ZNF672 Zinc finger protein 672 in Homo sapiens

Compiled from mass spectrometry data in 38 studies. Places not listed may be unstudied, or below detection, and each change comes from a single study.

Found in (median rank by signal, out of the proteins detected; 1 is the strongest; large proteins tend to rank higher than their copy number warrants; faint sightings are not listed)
RKO cells	no. 3100 of 6300 (4 studies, 1600 to 3500)
D283 Med cells	no. 4200 of 9600 (1 study)
Ramos cells	no. 3700 of 6800 (1 study)
cancer cell lines	no. 4000 of 7300 (1 study)
hESC-derived organoids	no. 4000 of 7200 (1 study)
NCI-H660 cells	no. 4600 of 9500 (1 study)
Merkel cell carcinoma xenograft tumor (Homo sapiens with Mus musculus)	no. 5100 of 11000 (1 study)
K562 cells	no. 4500 of 7700 (5 studies, 3400 to 5800)
H460 cells	no. 4200 of 6500 (1 study)
Huh7 cells	no. 5600 of 11000 (1 study)
SK-MEL-28 cells	no. 5600 of 11000 (1 study)
mesenchymal stem cells	no. 4700 of 7500 (1 study)
TEX cells	no. 4600 of 6800 (1 study)
1321N1 cells	no. 6000 of 11000 (1 study)
mobilized peripheral blood CD34+ cells	no. 5800 of 8300 (1 study)
LS180 cells	no. 6800 of 11000 (1 study)
HCT116 cells	no. 7200 of 11000 (1 study)

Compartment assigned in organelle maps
high-density nucleosol, including ribosome	HCC827 cells, MCF7 cells, NCI-H322 cells, U251 cells
nucleus	NCI-H1975 cells

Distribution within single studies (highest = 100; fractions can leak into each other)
380 cells 100, MHH-CALL-3 cells 96, COG-LL-319h cells 83, COG-LL-394h cells 81, down to Jurkat cells 29

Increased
Torin plus CK2 inhibitor vs Torin alone [cultured human cells (FamC set)]: 1.4-fold (n=4)
Torin plus ATR inhibitor vs Torin alone [cultured human cells (FamC set)]: 1.3-fold (n=4)
doxycycline-induced SPG7 E409Q vs uninduced (DMSO) [human HEK cells with inducible His-tagged SPG7]: 1.8-fold (n=5)
MERS-CoV infection (24 h) vs mock [human Huh7 hepatoma cells]: 1.4-fold (n=3)
day 7 of neuronal differentiation vs undifferentiated iPSCs [human KOLF2.1J iPSCs differentiated into neurons in culture]: 2.7-fold (n=5)
day 10 of neuronal differentiation vs undifferentiated iPSCs [human KOLF2.1J iPSCs differentiated into neurons in culture]: 3.2-fold (n=5)
day 14 of neuronal differentiation vs undifferentiated iPSCs [human KOLF2.1J iPSCs differentiated into neurons in culture]: 2.7-fold (n=5)
day 21 of neuronal differentiation vs undifferentiated iPSCs [human KOLF2.1J iPSCs differentiated into neurons in culture]: 2.1-fold (n=5)
PMA vs untreated, in SNORD91A-inactivated cells [human K562 cells with SNORD91A gene inactivated]: 1.6-fold (n=4)
imatinib-resistant ImR vs parental K562, both drug-free [human K562 chronic myeloid leukemia cells and their imatinib-resistant derivative ImR]: 1.7-fold (n=4)
large cell neuroendocrine carcinoma vs adenocarcinoma [early-stage non-small cell lung cancer tumours]: 1.5-fold (n=10)
2% DMSO vs N2B27 medium without DMSO [human naive pluripotent stem cells differentiated in 2D culture toward trophectoderm]: 2.4-fold

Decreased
orthochromatic stage vs polychromatophilic stage [FACS-sorted erythroid cells from in vitro differentiation of human CD34+ hematopoietic stem and progenitor cells]: 4.5-fold (n=4)
5 µM FRB44 vs untreated [patient-derived GNS166 glioma stem cells cultured as adherent neural stem cell cultures]: 2.7-fold (n=4)
5 µM FRB56 vs untreated [patient-derived GNS166 glioma stem cells cultured as adherent neural stem cell cultures]: 2.9-fold (n=4)
chronic heat stress 39 °C for 1 day vs 37 °C, wild type [human HEK293T cells]: 3.7-fold (n=3)
induced hepatocytes vs iPSCs, both control [induced hepatocytes differentiated from human iPSCs in culture vs human induced pluripotent stem cells]: 1.6-fold (n=5)
LIN28A overexpression vs empty vector [human K562 cells stably transduced with a lentiviral vector]: 1.6-fold (n=3)
10-fold excess cysteine vs complete medium (24 h) [human K562 cells]: 1.9-fold (n=4)
vemurafenib-resistant vs vemurafenib-sensitive parental cells [human RKO colon carcinoma cells]: 3.1-fold (n=7)

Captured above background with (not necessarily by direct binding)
guanidine-extracted ECM-enriched fraction vs tissue lysis buffer soluble fraction [engineered vascular tissues (fibrin-based 3D hydrogels) from primary human aortic smooth muscle cells, deglycosylated]: 6.5-fold (n=7)
FLAG-SCRIB pull-down vs control pull-down [anti-FLAG pull-downs from human HEK293T cells]: quantified only in SCRIB bait (n=9)
His6-Max pull-down vs His6-GFP control pull-down [His6-tagged bait pull-downs on m-IMAC columns from human MCF-7 cell lysate]: 3.6-fold (n=3, technical repeats)